Homo sapiens SLC40A1 (Ferroportin)

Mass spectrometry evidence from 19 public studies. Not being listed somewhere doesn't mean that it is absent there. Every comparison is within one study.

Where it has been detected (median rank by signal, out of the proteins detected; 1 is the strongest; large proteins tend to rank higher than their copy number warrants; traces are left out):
- blood: rank 330 of 3400 (1 study)
- infected red blood cells (Plasmodium falciparum with Homo sapiens): rank 270 of 1900 (1 study)
- red blood cells: rank 380 of 690 (2 studies, 280 to 480)
- bone marrow reticulocytes: rank 1100 of 1700 (1 study)
- temporal artery: rank 2800 of 4200 (1 study)
- thoracic aorta: rank 4300 of 6800 (1 study)
- colorectal tumor: rank 5300 of 10000 (1 study)
- ovarian tumor: rank 5800 of 8900 (1 study)

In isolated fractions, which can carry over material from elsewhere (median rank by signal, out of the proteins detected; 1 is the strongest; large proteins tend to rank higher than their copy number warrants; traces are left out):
- red blood cells, membranes: rank 120 of 1100 (1 study)

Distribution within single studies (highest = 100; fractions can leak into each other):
- Kupffer cells 100
- stromal vascular fraction 100

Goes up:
- 1 mM FAC vs untreated — human Huh7 hepatoma cells — 3.3-fold (n=4)
- 10 mM FAC vs untreated — human Huh7 hepatoma cells — 5.1-fold (n=4)
- 1 mM FAC with copper vs untreated — human Huh7 hepatoma cells — 3.3-fold (n=4)
- 10 mM FAC with copper vs untreated — human Huh7 hepatoma cells — 3.3-fold (n=4)
- MYLIP knockdown vs non-targeting control — lysosomes isolated by Lyso-IP from human K562 CRISPRi cells (total lysosomal extract) — 1.7-fold (n=3)
- ATP6V1E1 knockdown vs non-targeting control — lysosomes isolated by Lyso-IP from human K562 CRISPRi cells (total lysosomal extract) — 1.4-fold (n=3)
- blood frozen at -80 °C for 21 days vs fresh, extruded vesicles — erythrocyte membrane vesicles extruded from ghosts of human donor erythrocytes — 2.7-fold (n=3)

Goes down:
- adrenocortical tumour vs normal adrenal tissue — adrenal gland tissue from children — 1.8-fold (n=32)
- 10 mM FAC with copper vs 10 mM FAC alone — human Huh7 hepatoma cells — 1.5-fold (n=4)
- imatinib-resistant ImR vs parental K562, both drug-free — human K562 chronic myeloid leukemia cells and their imatinib-resistant derivative ImR — 1.3-fold (n=4)
- hepatocellular carcinoma tumor vs adjacent non-tumor tissue — liver tissue from patients with hepatocellular carcinoma — 1.8-fold (n=124)
- diclofenac (6 h) vs untreated — primary human hepatocytes in culture — quantified only in untreated (n=3)

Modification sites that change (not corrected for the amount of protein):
- K558 ubiquitylation (GlyGly on lysine) (Q9NP59): atrial fibrillation vs sinus rhythm — left atrial appendage tissue of patients undergoing cardiac valve surgery — 1.8-fold higher (n=3)